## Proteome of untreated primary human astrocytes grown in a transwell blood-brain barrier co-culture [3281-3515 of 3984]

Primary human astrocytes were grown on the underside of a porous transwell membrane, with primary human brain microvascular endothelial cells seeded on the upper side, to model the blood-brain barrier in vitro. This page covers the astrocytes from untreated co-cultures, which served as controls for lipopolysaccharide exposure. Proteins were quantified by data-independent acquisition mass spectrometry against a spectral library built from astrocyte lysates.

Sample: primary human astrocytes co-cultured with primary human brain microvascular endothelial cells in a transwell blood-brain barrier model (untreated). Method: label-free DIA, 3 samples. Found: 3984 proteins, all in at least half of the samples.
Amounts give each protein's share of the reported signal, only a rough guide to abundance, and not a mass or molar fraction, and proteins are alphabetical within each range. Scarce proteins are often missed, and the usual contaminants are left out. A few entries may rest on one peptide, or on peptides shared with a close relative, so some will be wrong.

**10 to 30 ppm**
AAAS (Aladin); ABCC4 (ATP-binding cassette sub-family C member 4); ABRAXAS2 (BRISC complex subunit Abraxas 2); AFG2A (ATPase family gene 2 protein homolog A); AGAP3 (Arf-GAP with GTPase, ANK repeat and PH domain-containing protein 3); AGK (Acylglycerol kinase, mitochondrial); AIDA (Axin interactor, dorsalization-associated protein); AKAP17A (A-kinase anchor protein 17A); ALG5 (Dolichyl-phosphate beta-glucosyltransferase); ANKRD28 (Serine/threonine-protein phosphatase 6 regulatory ankyrin repeat subunit A); ARAF (Serine/threonine-protein kinase A-Raf); ARAP1 (Arf-GAP with Rho-GAP domain, ANK repeat and PH domain-containing protein 1); ARHGAP31 (Rho GTPase-activating protein 31); ARMC6 (Armadillo repeat-containing protein 6); ARSB (Arylsulfatase B); ATG7 (Ubiquitin-like modifier-activating enzyme ATG7); ATG9A (Autophagy-related protein 9A); ATL1 (Atlastin-1); AUP1 (Lipid droplet-regulating VLDL assembly factor AUP1); B4GALT7 (Beta-1,4-galactosyltransferase 7); BCAR1 (Breast cancer anti-estrogen resistance protein 1); BCS1L (Mitochondrial chaperone BCS1); BNIP1 (Vesicle transport protein SEC20); BRAT1 (Integrator complex assembly factor BRAT1); BRIX1 (Ribosome biogenesis protein BRX1 homolog); C5orf22 (UPF0489 protein C5orf22).
CCDC51 (Mitochondrial potassium channel); CD99L2 (CD99 antigen-like protein 2); CDC23 (Cell division cycle protein 23 homolog); CDC40 (Pre-mRNA-processing factor 17); CDH6 (Cadherin-6); CDK7 (Cyclin-dependent kinase 7); CEP41 (Centrosomal protein of 41 kDa); CERT1 (Ceramide transfer protein); CHERP (Calcium homeostasis endoplasmic reticulum protein); CMAS (N-acylneuraminate cytidylyltransferase); COG6 (Conserved oligomeric Golgi complex subunit 6); CORO7 (Coronin-7); CUL2 (Cullin-2); DCAF16 (DDB1- and CUL4-associated factor 16); DDI2 (Protein DDI1 homolog 2); DECR2 (Peroxisomal 2,4-dienoyl-CoA reductase [(3E)-enoyl-CoA-producing]); DHFR (Dihydrofolate reductase); DIP2C (Disco-interacting protein 2 homolog C); DOK1 (Docking protein 1); DTNB/DTNA (Dystrobrevin beta); EIF3M (Eukaryotic translation initiation factor 3 subunit M); EPHB4 (Ephrin type-B receptor 4); EXOSC5 (Exosome complex component RRP46); EXOSC9 (Exosome complex component RRP45); FCGRT (IgG receptor FcRn large subunit p51); FECH (Ferrochelatase, mitochondrial).
FGF2 (Fibroblast growth factor 2); FHIP2A (FHF complex subunit HOOK interacting protein 2A); FIP1L1 (Pre-mRNA 3'-end-processing factor FIP1); FKBP15 (FK506-binding protein 15); FPGS (Folylpolyglutamate synthase, mitochondrial); FRMD4B (FERM domain-containing protein 4B); FSD1 (Fibronectin type III and SPRY domain-containing protein 1); FTSJ1 (tRNA (cytidine(32)/guanosine(34)-2'-O)-methyltransferase); FZD7 (Frizzled-7); GAN (Gigaxonin); GGA1 (ADP-ribosylation factor-binding protein GGA1); GGA2 (ADP-ribosylation factor-binding protein GGA2); GHDC (GH3 domain-containing protein); GLYR1 (Cytokine-like nuclear factor N-PAC); GNAQ (Guanine nucleotide-binding protein G(q) subunit alpha); GPAT4 (Glycerol-3-phosphate acyltransferase 4); GRAMD1A (Protein Aster-A); GRK2 (Beta-adrenergic receptor kinase 1); GSPT2 (Eukaryotic peptide chain release factor GTP-binding subunit ERF3B); GSTZ1 (Maleylacetoacetate isomerase); GTF2H2/GTF2H2C (General transcription factor IIH subunit 2); GTPBP6 (Putative GTP-binding protein 6); GYS2 (Glycogen [starch] synthase, liver); H6PD (GDH/6PGL endoplasmic bifunctional protein); HECTD3 (E3 ubiquitin-protein ligase HECTD3); HK2 (Hexokinase-2).
HKDC1 (Hexokinase HKDC1); HSD17B11 (Estradiol 17-beta-dehydrogenase 11); HSPA12A (Heat shock 70 kDa protein 12A); HTRA1 (Serine protease HTRA1); ICMT (Protein-S-isoprenylcysteine O-methyltransferase); INPP5K (Inositol polyphosphate 5-phosphatase K); INTS1 (Integrator complex subunit 1); IRAK1 (Interleukin-1 receptor-associated kinase 1); ITCH (E3 ubiquitin-protein ligase Itchy homolog); ITGA7 (Integrin alpha-7); KIF13B (Kinesin-like protein KIF13B); KIF3B (Kinesin-like protein KIF3B); LAMTOR2 (Ragulator complex protein LAMTOR2); LTBP2 (Latent-transforming growth factor beta-binding protein 2); LTV1 (Protein LTV1 homolog); MACROD1 (ADP-ribose glycohydrolase MACROD1); MACROH2A2 (Core histone macro-H2A.2); MARK2 (Serine/threonine-protein kinase MARK2); MCOLN1 (Mucolipin-1); METTL2B (tRNA N(3)-cytidine methyltransferase METTL2B); MEX3C (RNA-binding E3 ubiquitin-protein ligase MEX3C); MICAL3 ([F-actin]-monooxygenase MICAL3); MLLT11 (Protein AF1q); MMAB (Corrinoid adenosyltransferase MMAB); MOB2 (MOB kinase activator 2); MOCS3 (Adenylyltransferase and sulfurtransferase MOCS3).
MRPL10 (Large ribosomal subunit protein uL10m); MRPL14 (Large ribosomal subunit protein uL14m); MRPL24 (Large ribosomal subunit protein uL24m); MRPS34 (Small ribosomal subunit protein mS34); MSH2 (DNA mismatch repair protein Msh2); MT-ND5 (NADH-ubiquinone oxidoreductase chain 5); MTMR2 (Phosphatidylinositol-3,5-bisphosphate 3-phosphatase MTMR2); MYO18A (Unconventional myosin-XVIIIa); MYO6 (Unconventional myosin-VI); NCAPG (Condensin complex subunit 3); NDUFA7 (NADH dehydrogenase [ubiquinone] 1 alpha subcomplex subunit 7); NEDD4L (E3 ubiquitin-protein ligase NEDD4-like); NFU1 (NFU1 iron-sulfur cluster scaffold homolog, mitochondrial); NISCH (Nischarin); NLRX1 (NLR family member X1); NOL3 (Nucleolar protein 3); NOP9 (Nucleolar protein 9); NRM (Nurim); NUDT19 (Acyl-coenzyme A diphosphatase NUDT19); NUP188 (Nucleoporin NUP188); NUP50 (Nuclear pore complex protein Nup50); OSTF1 (Osteoclast-stimulating factor 1); PACC1 (Proton-activated chloride channel); PALS1 (Protein PALS1); PCID2 (PCI domain-containing protein 2); PCK2 (Phosphoenolpyruvate carboxykinase [GTP], mitochondrial).
PDIA5 (Protein disulfide-isomerase A5); PDZD8 (PDZ domain-containing protein 8); PELO (Protein pelota homolog); PELP1 (Proline-, glutamic acid- and leucine-rich protein 1); PGGT1B (Geranylgeranyl transferase type-1 subunit beta); PHAX (Phosphorylated adapter RNA export protein); PIEZO1 (Piezo-type mechanosensitive ion channel component 1); PIN4 (Peptidyl-prolyl cis-trans isomerase NIMA-interacting 4); PIR (Pirin); PLA2G15 (Lysosomal phospholipase A and acyltransferase); PLEKHO2 (Pleckstrin homology domain-containing family O member 2); PLRG1 (Pleiotropic regulator 1); PLS1 (Plastin-1); PLXNA1 (Plexin-A1); PNO1 (RNA-binding protein PNO1); PPOX (Protoporphyrinogen oxidase); PPWD1 (Peptidylprolyl isomerase domain and WD repeat-containing protein 1); PREX1 (Phosphatidylinositol 3,4,5-trisphosphate-dependent Rac exchanger 1 protein); PRORP (Mitochondrial ribonuclease P catalytic subunit); PRPF3 (U4/U6 small nuclear ribonucleoprotein Prp3); PRRC2A (Protein PRRC2A); PTCD3 (Small ribosomal subunit protein mS39); PTDSS2 (Phosphatidylserine synthase 2); PTPRF (Receptor-type tyrosine-protein phosphatase F); PTRHD1 (Putative peptidyl-tRNA hydrolase PTRHD1); PUM3 (Pumilio homolog 3).
PYCARD (Apoptosis-associated speck-like protein containing a CARD); QTRT2 (Queuine tRNA-ribosyltransferase accessory subunit 2); RABEP1 (Rab GTPase-binding effector protein 1); RABEP2 (Rab GTPase-binding effector protein 2); RABEPK (Rab9 effector protein with kelch motifs); RBM34 (RNA-binding protein 34); RCL1 (RNA 3'-terminal phosphate cyclase-like protein); RIPOR1 (Rho family-interacting cell polarization regulator 1); RNASEH2A (Ribonuclease H2 subunit A); RNF213 (E3 ubiquitin-protein ligase RNF213); RNF40 (E3 ubiquitin-protein ligase BRE1B); RPTOR (Regulatory-associated protein of mTOR); RRAD (GTP-binding protein RAD); RUSF1 (RUS family member 1); SAMHD1 (Deoxynucleoside triphosphate triphosphohydrolase SAMHD1); SART1 (U4/U6.U5 tri-snRNP-associated protein 1); SCAMP1 (Secretory carrier-associated membrane protein 1); SDHB (Succinate dehydrogenase [ubiquinone] iron-sulfur subunit, mitochondrial); SELENOO (Protein adenylyltransferase SelO, mitochondrial); SEPTIN10 (Septin-10); SEPTIN4 (Septin-4); SH3KBP1 (SH3 domain-containing kinase-binding protein 1); SLC25A20 (Mitochondrial carnitine/acylcarnitine carrier protein); SLC35E1 (Solute carrier family 35 member E1); SLC38A10 (Solute carrier family 38 member 10); SMARCC1 (SWI/SNF complex subunit SMARCC1).
SMARCE1 (SWI/SNF-related matrix-associated actin-dependent regulator of chromatin subfamily E member 1); SMC2 (Structural maintenance of chromosomes protein 2); SMCHD1 (Structural maintenance of chromosomes flexible hinge domain-containing protein 1); SMYD3 (Histone-lysine N-methyltransferase SMYD3); SNF8 (Vacuolar-sorting protein SNF8); SNW1 (SNW domain-containing protein 1); SPR (Sepiapterin reductase); SPTBN2 (Spectrin beta chain, non-erythrocytic 2); SRA1 (Steroid receptor RNA activator 1); SRC (Proto-oncogene tyrosine-protein kinase Src); SRGAP1 (SLIT-ROBO Rho GTPase-activating protein 1); SSH1 (Protein phosphatase Slingshot homolog 1); STAG1 (Cohesin subunit SA-1); STAU2 (Double-stranded RNA-binding protein Staufen homolog 2); SYMPK (Symplekin); TACC2 (Transforming acidic coiled-coil-containing protein 2); TATDN1 (Deoxyribonuclease TATDN1); TBC1D24 (TBC1 domain family member 24); TBK1 (Serine/threonine-protein kinase TBK1); TCAF1 (TRPM8 channel-associated factor 1); THOC2 (THO complex subunit 2); THOC7 (THO complex subunit 7); TKFC (Triokinase/FMN cyclase); TLE3 (Transducin-like enhancer protein 3); TMEM160 (Transmembrane protein 160); TMEM161A (Transmembrane protein 161A).
TMEM63A (Mechanosensitive cation channel TMEM63A); TMX2 (Thioredoxin-related transmembrane protein 2); TNC (Tenascin); TRAPPC8 (Trafficking protein particle complex subunit 8); TRIM3 (Tripartite motif-containing protein 3); TRIM32 (E3 ubiquitin-protein ligase TRIM32); TRIM4 (E3 ubiquitin-protein ligase TRIM4); TRIR (Telomerase RNA component interacting RNase); TRMT61A (tRNA (adenine(58)-N(1))-methyltransferase catalytic subunit TRMT61A); TSC22D4 (TSC22 domain family protein 4); TSPAN6 (Tetraspanin-6); TYMS (Thymidylate synthase); UBE2L6 (Ubiquitin/ISG15-conjugating enzyme E2 L6); UEVLD (Ubiquitin-conjugating enzyme E2 variant 3); UNC119 (Protein unc-119 homolog A); USP11 (Ubiquitin carboxyl-terminal hydrolase 11); USP12/USP46 (Ubiquitin carboxyl-terminal hydrolase 12); UTP14A (U3 small nucleolar RNA-associated protein 14 homolog A); UTP20 (Small subunit processome component 20 homolog); WDR37 (WD repeat-containing protein 37); WDR45B (WD repeat domain phosphoinositide-interacting protein 3); XRN1 (5'-3' exoribonuclease 1); YIPF3 (Protein YIPF3); ZC3H14 (Zinc finger CCCH domain-containing protein 14); ZNF638 (Zinc finger protein 638); ZNFX1 (NFX1-type zinc finger-containing protein 1).
ZW10 (Centromere/kinetochore protein zw10 homolog).